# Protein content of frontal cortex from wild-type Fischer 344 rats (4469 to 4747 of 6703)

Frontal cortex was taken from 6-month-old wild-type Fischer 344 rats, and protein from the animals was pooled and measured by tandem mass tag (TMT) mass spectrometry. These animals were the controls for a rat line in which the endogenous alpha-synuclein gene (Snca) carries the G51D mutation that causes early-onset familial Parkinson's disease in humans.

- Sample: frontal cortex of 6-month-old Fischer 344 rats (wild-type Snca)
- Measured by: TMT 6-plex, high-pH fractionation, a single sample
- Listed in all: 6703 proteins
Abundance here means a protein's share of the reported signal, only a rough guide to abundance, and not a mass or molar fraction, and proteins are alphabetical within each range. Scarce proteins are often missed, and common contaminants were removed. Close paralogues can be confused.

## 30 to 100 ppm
symbol,accession,protein
A0A0G2JZP9,A0A0G2JZP9,
A1bg,Q9EPH1,Alpha-1B-glycoprotein
Abcf3,Q66H39,ATP-binding cassette sub-family F member 3
Abhd5,Q6QA69,1-acylglycerol-3-phosphate O-acyltransferase ABHD5
Alg5,Q4QQS6,
Ano8,A0A0G2K5K1,Anoctamin
Brix1,Q4QQT6,Ribosome biogenesis protein BRX1 homolog
Ca11,Q811X3,Carbonic anhydrase-related protein 11
Cfdp1,Q75UQ2,Craniofacial development protein 1
Cog5,A0A0G2K9P5,Conserved oligomeric Golgi complex subunit 5
Commd3,Q6P9U3,COMM domain-containing protein 3
Cyp2j3,P51590,Cytochrome P450 2J3
Dcaf1,D3ZKB7,DDB1 and CUL4 associated factor 1
Dcc,Q63155,Netrin receptor DCC
Ddn,P50617,Dendrin
Dusp15,B4F7B7,Dual specificity protein phosphatase 15
Emb,O88775,Embigin
Endog,Q3V5X8,
Fads6,D3ZEE9,Fatty acid desaturase 6
Fam234b,D3ZWJ9,Protein FAM234B
Fen1,Q5XIP6,Flap endonuclease 1
Flrt3,B1H234,Leucine-rich repeat transmembrane protein FLRT3
Fxyd6,Q91XV6,FXYD domain-containing ion transport regulator 6
Galk2,Q5XIG6,N-acetylgalactosamine kinase
Gng7,P43425,Guanine nucleotide-binding protein G(I)/G(S)/G(O) subunit gamma-7
Gosr1,Q62931,Golgi SNAP receptor complex member 1
Helz,D4ADZ6,Probable helicase with zinc finger domain
Hpf1,D3ZMN2,Histone PARylation factor 1
Kti12,Q5I0L7,Protein KTI12 homolog
Lum,P51886,Lumican
Lyrm4,D3ZYM7,LYR motif containing 4
M0RBV9,M0RBV9,
Mcat,D3ZPF2,Malonyl-CoA-acyl carrier protein transacylase
Mrpl3,P18665,Large ribosomal subunit protein uL3m
Mrpl47,Q3B8R7,
Mrps26,Q9EPJ3,Small ribosomal subunit protein mS26
Mrps7,Q5I0K8,Small ribosomal subunit protein uS7m
Ncor2,A0A0G2JU91,Nuclear receptor co-repressor 2
ND2,Q5UAJ8,NADH-ubiquinone oxidoreductase chain 2
Nt5m,D4A5J2,"5',3'-nucleotidase, mitochondrial"
Nudt5,Q6AY63,ADP-sugar pyrophosphatase
Nwd1,A0A0G2JWP6,SIN3 transcription regulator family member B
Orm1,P02764,Alpha-1-acid glycoprotein
Pank1,D3ZWD3,pantothenate kinase
Pard6b,D4A2F2,Par-6 family cell polarity regulator beta
Pcbd2,M0RCX0,Thioredoxin domain containing 15
Pcdh19,D3ZG18,Protocadherin-19
Pdcd4,Q9JID1,Programmed cell death protein 4
Pex3,Q9JJK4,Peroxisomal biogenesis factor 3
Prmt3,O70467,Protein arginine N-methyltransferase 3
Q642A4,Q642A4,UPF0598 protein C8orf82 homolog
R3hdm2,G3V9G7,R3H domain containing 2
Rbm27,F1M1R4,RNA binding motif protein 27
Rer1,Q498C8,Protein RER1
Rnaset2,D3ZCH6,Ribonuclease T2
Rnf31,E9PU29,RBR-type E3 ubiquitin transferase
Rps6ka4,D3ZSB7,Ribosomal protein S6 kinase
Rsph1,Q5XFW9,Radial spoke head 1 homolog
Sap18,Q3MHS8,Histone deacetylase complex subunit SAP18
Sdsl,A0A6N3IN21,Serine dehydratase-like
Sil1,Q6P6S4,Nucleotide exchange factor SIL1
Slc12a4,Q63632,Solute carrier family 12 member 4
Slc30a1,Q62720,Proton-coupled zinc antiporter SLC30A1
Slc5a7,Q9JMD7,High affinity choline transporter 1
Smg6,D4A589,Telomerase-binding protein EST1A
Snap47,Q6P6S0,Synaptosomal-associated protein 47
Sphk2,Q6AYB2,
Srsf5,Q09167,Serine/arginine-rich splicing factor 5
Telo2,D3ZQ30,Telomere length regulation protein TEL2 homolog
Tgfbrap1,A0A0G2JV19,"Transforming growth factor, beta receptor associated protein 1"
Timm10,P62074,Mitochondrial import inner membrane translocase subunit Tim10
Tspyl4,Q66H46,
Ttgn1,P19814,Trans-Golgi network integral membrane protein TGN38
Usp38,D3Z8K5,Ubiquitin carboxyl-terminal hydrolase
Vwa5al1,D4A1U8,von Willebrand factor A domain-containing protein 5A
Xrcc4,Q5XI44,

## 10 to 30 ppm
gene_name,accession,name
A0A0G2K7H5,A0A0G2K7H5,
Abcc4,F1M3J4,ATP-binding cassette subfamily C member 4
Abhd3,D4A3D4,Phospholipase ABHD3
Adam9,Q58GH6,ADAM9
Adissp,Q4KM45,Adipose-secreted signaling protein
Aftph,D3ZQQ1,Aftiphilin
Agap1,A0A0G2K847,"Arf-GAP with GTPase, ANK repeat and PH domain-containing protein 1"
Agpat1,Q6MG85,1-acyl-sn-glycerol-3-phosphate acyltransferase
Alkbh3,Q5XIC8,Alpha-ketoglutarate-dependent dioxygenase alkB homolog 3
Amot,A0A0G2JX94,Angiomotin
Ankrd13d,D3ZUJ7,Ankyrin repeat domain 13D
Anks1a,A0A0G2K2G7,Ankyrin repeat and sterile alpha motif domain containing 1A
Apbb3,O35827,Amyloid-beta A4 precursor protein-binding family B member 3
Apob,Q7TMA5,Apolipoprotein B-100
Arhgef37,A1IGU3,Rho guanine nucleotide exchange factor 37
Armcx2,Q642B5,"Armadillo repeat containing, X-linked 2"
Armcx4,D3ZV39,"Armadillo repeat containing, X-linked 4"
Atp5pf,P21571,"ATP synthase peripheral stalk subunit F6, mitochondrial"
Brcc3,B2RYM5,Lys-63-specific deubiquitinase BRCC36
Ca14,A2IBE0,carbonic anhydrase
Cacna1c,P22002,Voltage-dependent L-type calcium channel subunit alpha-1C
Capg,Q6AYC4,Macrophage-capping protein
Cbx1,D4A3T3,Chromobox 1
Cep41,Q4KM37,Centrosomal protein of 41 kDa
Ciao1,Q5M7T1,Probable cytosolic iron-sulfur protein assembly protein CIAO1
Cib1,Q9R010,Calcium and integrin-binding protein 1
Cnot10,Q5XIA4,CCR4-NOT transcription complex subunit 10
Cope,G3V8Q1,Coatomer subunit epsilon
Creg2,D4A3H3,Cellular repressor of E1A-stimulated genes 2
Csnk1g1,Q62761,Casein kinase I isoform gamma-1
Ctu2,Q3B7U4,Cytoplasmic tRNA 2-thiolation protein 2
Cyb5r4,Q68EJ0,Cytochrome b5 reductase 4
Dcaf8,Q5U2M6,DDB1- and CUL4-associated factor 8
Dek,Q6AXS3,Protein DEK
Dennd5b,M0R5A9,DENN domain containing 5B
Dhx32,D3ZGJ0,Putative pre-mRNA-splicing factor ATP-dependent RNA helicase DHX32
Dock11,F1LQ91,Dedicator of cytokinesis 11
Dpy19l1,D4AD75,Protein C-mannosyl-transferase DPY19L1
Dynlt3,Q5XI90,Dynein light chain Tctex-type 3
Ece2,Q6IE65,endothelin-converting enzyme 1
Ehhadh,P07896,Peroxisomal bifunctional enzyme
Eif6,Q3KRD8,Eukaryotic translation initiation factor 6
Enpp2,Q64610,Autotaxin
Entpd1,P97687,Ectonucleoside triphosphate diphosphohydrolase 1
Entpd2,O35795,Ectonucleoside triphosphate diphosphohydrolase 2
Entpd4,A0A0G2JX61,Ectonucleoside triphosphate diphosphohydrolase 4
Epha6,P54758,Ephrin type-A receptor 6
Erbin,M0R9T2,Erbb2 interacting protein
Exosc6,D3ZW38,Exosome complex component MTR3
Fbxo27,Q5BK51,RGD1563982 protein
Fcho1,D3ZIM5,FCH and mu domain containing endocytic adaptor 1
Fchsd2,A0A0G2K219,F-BAR and double SH3 domains protein 2
Fdx2,D4A8N2,"Ferredoxin-2, mitochondrial"
Fig4,Q0Z843,
Frs2,D4A244,Fibroblast growth factor receptor substrate 2
Fxr2,B1H2A6,Fxr2 protein
G3bp1,D3ZYS7,Ras GTPase-activating protein-binding protein 1
Gbp2,Q63663,Guanylate-binding protein 2
Gchfr,P70552,GTP cyclohydrolase 1 feedback regulatory protein
Gfod2,B1WBV3,Gfo/Idh/MocA-like oxidoreductase domain containing 2
Ggct,D3ZPV8,gamma-glutamylcyclotransferase
Glrx5,D4ADD7,"Glutaredoxin-related protein 5, mitochondrial"
Gpr37,Q9QYC6,Prosaposin receptor GPR37
Gpx3,P23764,Glutathione peroxidase 3
Gpx8,D3ZPW7,Glutathione peroxidase
Grik5,Q63273,"Glutamate receptor ionotropic, kainate 5"
Gtf3c1,Q63505,General transcription factor 3C polypeptide 1
Guf1,D3ZHF8,"Translation factor Guf1, mitochondrial"
Hcls1,Q68FX4,Hematopoietic lineage cell-specific protein
Hdgfl2,Q925G1,Hepatoma-derived growth factor-related protein 2
Ighmbp2,Q9EQN5,DNA-binding protein SMUBP-2
Kcnip3,Q9JM47,Calsenilin
Lamc1,F1MAA7,Laminin subunit gamma-1
Limd1,B5DEH0,LIM domain-containing protein 1
Lrfn1,P0C7J6,Leucine-rich repeat and fibronectin type III domain-containing protein 1
Lrfn2,Q460M5,Leucine-rich repeat and fibronectin type-III domain-containing protein 2
Lrr1,D3ZE86,Leucine-rich repeat protein 1
Lsm12,D4A8G0,LSM12 homolog
Lsm14a,A0A0G2JUK2,LSM14A mRNA processing body assembly factor
Lsmd1,B2BL27,"N-alpha-acetyltransferase 38, NatC auxiliary subunit"
Map3k7,P0C8E4,Mitogen-activated protein kinase kinase kinase 7
Map3k9,A0A0G2JUN9,Mitogen-activated protein kinase kinase kinase
Map4k4,A0A0G2K7W4,non-specific serine/threonine protein kinase
Mapk9,P49186,Mitogen-activated protein kinase 9
Mcur1,D3ZEJ2,Mitochondrial calcium uniporter regulator 1
Meak7,D4A255,MTOR-associated protein MEAK7
Mien1,D3ZSU7,Migration and invasion enhancer 1
Miga1,A0A0G2K2T2,Mitoguardin 1
Mindy3,D3Z916,Ubiquitin carboxyl-terminal hydrolase MINDY
Mkrn2,Q5XI23,E3 ubiquitin-protein ligase makorin-2
Mmp17,D3ZXJ0,Matrix metallopeptidase 17
Morc4,A0A096MK24,MORC family CW-type zinc finger 4
Mpo,A0A0G2K1A2,Myeloperoxidase
Mrm1,D3ZK81,"rRNA methyltransferase 1, mitochondrial"
Mrpl33,A0A0G2K791,Large ribosomal subunit protein bL33m
Mrpl49,Q7TP77,Large ribosomal subunit protein mL49
Mtmr14,D3ZMA2,Myotubularin related protein 14
Mtres1,M0R7R2,Mitochondrial transcription rescue factor 1
Myoc,Q9R1J4,Myocilin
Nagk,P81799,N-acetyl-D-glucosamine kinase
Nat8f4,M0RDW3,N-acetyltransferase 8 (GCN5-related) family member 4
Nfkb1,Q63369,Nuclear factor NF-kappa-B p105 subunit
Nhlrc3,D4A2F6,NHL repeat containing 3
Nmnat3,F7F588,Nicotinamide-nucleotide adenylyltransferase
Nono,Q5FVM4,Non-POU domain-containing octamer-binding protein
Npepl1,D4A3E2,Aminopeptidase-like 1
Nsmf,Q9EPI6,NMDA receptor synaptonuclear signaling and neuronal migration factor
Nt5dc2,Q6Q0N3,5'-nucleotidase domain-containing protein 2
Nyap2,F1M3A4,Neuronal tyrosine-phosphorylated phosphoinositide-3-kinase adaptor 2
Ogfrl1,Q4KLH3,Opioid growth factor receptor-like protein 1
P2rx4,P51577,P2X purinoceptor 4
Pafah1b3,O35263,Platelet-activating factor acetylhydrolase IB subunit alpha1
Pak6,D3ZQ51,Non-specific serine/threonine protein kinase
Palld,P0C5E3,Palladin
Papss2,B5DFH4,3'-phosphoadenosine 5'-phosphosulfate synthase 2
Parg,Q9QYM2,Poly(ADP-ribose) glycohydrolase
Patl1,B5DF93,Protein PAT1 homolog 1
Pcdh11x,D4A497,
Pcdh8,D3ZE55,Protocadherin-8
Pcdhb14,D3ZM08,
Pcdhga8,I6LBX5,Protocadherin gamma a8
Pdcd2l,D3ZSC2,Programmed cell death 2-like
Pex5,Q2M2R8,Peroxisomal targeting signal 1 receptor
Pggt1b,P53610,Geranylgeranyl transferase type-1 subunit beta
Pgs1,D4A5W8,CDP-diacylglycerol--glycerol-3-phosphate 3-phosphatidyltransferase
Plekho1,Q5BJM5,Pleckstrin homology domain-containing family O member 1
Ppm1l,M0R5V1,
Ppp1r18,G3V629,RGD1309543 protein
Ppp1r37,B2RYF1,Protein phosphatase 1 regulatory subunit 37
Psd3,D3ZUW0,
Psph,Q5M819,Phosphoserine phosphatase
Ptgfrn,Q62786,Prostaglandin F2 receptor negative regulator
Ptprm,A0A0G2K8V0,Protein-tyrosine-phosphatase
Ptprn,Q63259,Receptor-type tyrosine-protein phosphatase-like N
Rac3,M0R5T4,Rac family small GTPase 3
Rad21,Q4KLH7,
Rbfox3,D4A2H6,RNA binding protein fox-1 homolog
Rgl1,A0A0G2JV91,
Rgma,D4A188,Repulsive guidance molecule BMP co-receptor a
Rhot2,Q7TSA0,Mitochondrial Rho GTPase 2
Rnf40,Q8CJB9,E3 ubiquitin-protein ligase BRE1B
Rngtt,B5DFA8,mRNA-capping enzyme
Rrn3,B2GV13,Rrn3 protein
S100z,D3ZEJ4,Protein S100
Scrn3,A0A0G2K189,Secernin 3
Sec14l1,D3ZKG3,SEC14-like lipid binding 1
Selenof,Q923V8,Selenoprotein F
Sema6d,D3ZDA2,Semaphorin-6D
Serpina4,Q5M8C3,Serpin family A member 4
Shfl,Q5RJN4,Shiftless antiviral inhibitor of ribosomal frameshifting protein homolog
Shisa4,A0MV40,Proline rich membrane protein
Sik2,Q3LRT3,non-specific serine/threonine protein kinase
Sin3a,A0A0G2K3H5,Paired amphipathic helix protein Sin3a
Sipa1l3,F1LYG2,Signal-induced proliferation-associated 1 like 3
Slc12a9,Q66HR0,Solute carrier family 12 member 9
Slc25a35,B0BNI6,
Slc2a5,P43427,"Solute carrier family 2, facilitated glucose transporter member 5"
Slc39a7,Q6MGB4,Zinc transporter SLC39A7
Slc7a11,D4ADU2,
Smarca1,D3ZIE5,"SWI/SNF related, matrix associated, actin dependent regulator of chromatin, subfamily a, member 1"
Smyd3,Q4V8B9,Histone-lysine N-methyltransferase SMYD3
Snrpd2,B5DES0,Small nuclear ribonucleoprotein Sm D2
Snrpepl2,D4A8M5,Small nuclear ribonucleoprotein E
Sorcs3,D4A2I9,VPS10 domain-containing receptor SorCS3
Sos2,A0A0G2JVU2,SOS Ras/Rho guanine nucleotide exchange factor 2
Spata13,D3ZWB4,Spermatogenesis associated 13
Spata2L,D4A9H7,Spermatogenesis associated 2-like
Sstr2,P30680,Somatostatin receptor type 2
Sts,P15589,Steryl-sulfatase
Stx5,Q08851,Syntaxin-5
Stxbp2,Q62753,Syntaxin-binding protein 2
Sumo1,Q5I0H3,Small ubiquitin-related modifier 1
Svop,Q9Z2I7,Synaptic vesicle 2-related protein
Syt13,Q925B5,Synaptotagmin-13
Syt6,Q62746,Synaptotagmin-6
Sytl5,Q812E4,Synaptotagmin-like protein 5
Tap2,P36372,Antigen peptide transporter 2
Tbc1d7,D4AAY4,TBC1 domain family member 7
Tbk1,D4A7D3,Serine/threonine-protein kinase TBK1
Tbl1xr1,D3ZNF4,F-box-like/WD repeat-containing protein TBL1XR1
Tcirg1,Q2I6B0,V-type proton ATPase subunit a
Tesc,D3ZTN1,Calcineurin B homologous protein 3
Thada,D3ZVT2,tRNA (32-2'-O)-methyltransferase regulator THADA
Timm8b,P62078,Mitochondrial import inner membrane translocase subunit Tim8 B
Tmem62,D3ZIW4,Transmembrane protein 62
Tnfrsf21,D3ZF92,Tumor necrosis factor receptor superfamily member 21
Trip11,D4ABD7,Thyroid hormone receptor interactor 11
Ttc19,D4A6D7,"Tetratricopeptide repeat protein 19, mitochondrial"
Ttll1,Q5PPI9,Polyglutamylase complex subunit TTLL1
Txlna,B2GV14,Taxilin alpha
Tyk2,D3ZD03,Tyrosine-protein kinase
Ube2d1,D3ZDK2,Ubiquitin-conjugating enzyme E2 D1
Ube2q1,B2GV55,E2 ubiquitin-conjugating enzyme
Ubxn2b,P0C627,UBX domain-containing protein 2B
Vamp4,A0A096MJ99,Vesicle-associated membrane protein 4
Vav3,A0A0G2K4R0,Vav guanine nucleotide exchange factor 3
Vti1a,Q9JI51,Vesicle transport through interaction with t-SNAREs homolog 1A
Wac,F1LW69,WW domain containing adaptor with coiled-coil
Wasf3,M0R7F3,Wiskott-Aldrich syndrome protein family member
Wwp2,B4F767,E3 ubiquitin-protein ligase
Zdhhc5,Q2THW7,Palmitoyltransferase ZDHHC5
Zfand2b,Q4KLG9,AN1-type zinc finger protein 2B
Zfp330,D3ZSN4,Zinc finger protein 330